== Txndc16, Thioredoxin domain-containing protein 16 in Mus musculus ==

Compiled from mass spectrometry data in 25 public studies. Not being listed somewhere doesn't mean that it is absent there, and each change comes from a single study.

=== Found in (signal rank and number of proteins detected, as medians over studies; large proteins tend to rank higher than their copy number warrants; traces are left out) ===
sperm: #1200 of 4600 (2 studies, 990 to 1400)
MutuDC cells: #3000 of 6400 (1 study)
GT1-7 cells: #2700 of 4200 (1 study)
cortical neurons: #4000 of 8600 (1 study)
MIN6 cells: #3900 of 8300 (1 study)
spermatocytes: #3700 of 7000 (1 study)
mini-oocytes: #3500 of 6000 (1 study)
spinal cord stem cell cultures: #3400 of 4900 (1 study)
cortical neurons (Mus musculus with West Nile virus): #3300 of 4800 (1 study)
B cells: #4400 of 7500 (1 study)
hippocampal neurons: #5100 of 8000 (1 study)
embryonic fibroblasts: #5500 of 8800 (1 study)
testis: #5600 of 8900 (2 studies, 4500 to 6600)
primary neurons: #5800 of 9200 (1 study)
striatum: #5900 of 8800 (1 study)
brain: #6300 of 9700 (2 studies, 5800 to 6700)

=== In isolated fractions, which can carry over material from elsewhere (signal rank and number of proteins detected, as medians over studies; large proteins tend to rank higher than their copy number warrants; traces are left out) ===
bone marrow, membranes: #2400 of 8500 (1 study)

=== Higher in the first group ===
LPS and IL-4 (24 h) vs naive, in CD19+ B cells sorted from lymph nodes of adult C57BL/6 mice: 2.2x (n=3)
anti-CD40 (40 h) vs naive, in B cells purified from lymph nodes of adult C57BL/6 mice: 2.1x (n=3)
anti-CD40 + IL-4 (40 h) vs naive, in B cells purified from lymph nodes of adult C57BL/6 mice: 5.5x (n=3)
anti-IgM (40 h) vs naive, in B cells purified from lymph nodes of adult C57BL/6 mice: 4.2x (n=3)
anti-IgM + anti-CD40 (40 h) vs naive, in B cells purified from lymph nodes of adult C57BL/6 mice: 6.6x (n=3); this study has 2 more such comparisons

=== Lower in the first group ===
trametinib plus nintedanib (3 days) vs untreated, in secreted proteins in concentrated culture supernatant of mouse 9091 pancreatic cancer cells: quantified only in 9091 control (n=3)
trametinib plus nintedanib (7 days) vs untreated, in secreted proteins in concentrated culture supernatant of mouse 9091 pancreatic cancer cells: quantified only in 9091 control (n=3)
Compound 27 Elovl1 inhibitor (7 days) vs vehicle, in membrane fraction of bone marrow cells from INR leukemic mice co-cultured with bone marrow endothelial cells: 1.6x (n=3)
4 weeks vs 1 week of age, in brain of C57BL/6J mice: 1.9x (n=9)
C. rodentium-attached vs non-attached cells, wild-type infection at 6 dpi, in EpCAM+ colonic epithelial cells sorted from distal colon of C57BL/6 mice: 1.8x (n=3)
Ndufs4 knockout vs non-targeting control, in allograft tumors of mouse melanoma cells grown in C57BL/6 mice: 1.4x (n=4)
CpG vs mock, in MutuDC dendritic cell line from mouse: 1.5x (n=3)
bafilomycin A1 vs mock, in MutuDC dendritic cell line from mouse: 2.2x (n=3)